**I79_003917 – FAS-associated factor 2 in Cricetulus griseus**

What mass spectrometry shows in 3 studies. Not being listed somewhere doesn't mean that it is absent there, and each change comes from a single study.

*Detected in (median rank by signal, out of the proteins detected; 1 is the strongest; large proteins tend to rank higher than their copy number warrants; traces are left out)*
- CHO-K1GS cells: #860 of 4700 (1 study)
- CHO-K1 cells: #1500 of 5000 (2 studies, 1400 to 1700)

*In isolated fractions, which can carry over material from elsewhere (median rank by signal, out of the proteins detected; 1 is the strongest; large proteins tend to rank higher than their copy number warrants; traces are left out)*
- CHO cells, subcellular fractions pooled: #760 of 4600 (1 study)